Rattus norvegicus Nfib – Nuclear factor 1

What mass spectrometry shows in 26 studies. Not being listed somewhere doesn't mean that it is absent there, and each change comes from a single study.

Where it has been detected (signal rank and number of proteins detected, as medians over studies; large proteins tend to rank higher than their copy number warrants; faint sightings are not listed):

  astrocytes: #290 of 3700 (1 study)
  cerebellum molecular layer: #1600 of 5100 (1 study)
  atrial cardiomyocytes: #1600 of 4400 (1 study)
  heart left ventricle: #1800 of 3900 (1 study)
  right atrium: #2200 of 5700 (1 study)
  left atrium: #2200 of 5600 (1 study)
  right ventricle: #2200 of 5300 (1 study)
  submandibular gland: #2200 of 4700 (1 study)
  cerebellar white matter: #2500 of 4900 (1 study)
  R28 cells: #2400 of 4200 (1 study)
  prostate: #2300 of 3900 (1 study)
  left ventricle: #2800 of 5400 (1 study)
  cortical neurons: #2600 of 4700 (1 study)
  cardiomyocytes: #2500 of 4000 (1 study)
  heart: #2800 of 4600 (3 studies, 2600 to 3100)
  glomerulus: #3600 of 6200 (1 study)
  neurointermediate lobe of pituitary: #4300 of 7400 (2 studies, 4200 to 4400)
  cultured neuronal cells: #4000 of 6300 (1 study)
  bone marrow mesenchymal stromal cells: #4300 of 7300 (1 study)
  spinal cord: #4600 of 7100 (1 study)
  hippocampus: #5500 of 8000 (3 studies, 3300 to 6900)

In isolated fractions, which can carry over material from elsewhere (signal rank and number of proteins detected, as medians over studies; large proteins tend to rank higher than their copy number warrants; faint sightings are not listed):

  forebrain, nucleus: #140 of 850 (1 study)

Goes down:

  angiotumoroids of primary rat breast tumor cells co-cultured with adipose-derived microvascular fragments in low-attachment culture vs spheroids of rat adipose-derived microvascular fragments grown in low-attachment culture; angiotumoroid (tumor cells plus microvascular fragments) vs microvascular fragment spheroid: quantified only in MVF spheroid (n=4)
  neonatal rat ventricular myocytes in culture; Tbx18 transduction vs GFP transduction: 1.3-fold (n=5)

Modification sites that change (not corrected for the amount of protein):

  S264 phosphorylation (O70186): differentiated rat L6 myotubes; DNP vs untreated: 2.5-fold higher (n=4)
  S264 phosphorylation (O70186): differentiated rat L6 myotubes; hyperosmotic stress vs untreated: 3.3-fold higher (n=3)
  S265 phosphorylation (O70186): differentiated rat L6 myotubes; hyperosmotic stress vs untreated: 3.4-fold higher (n=3)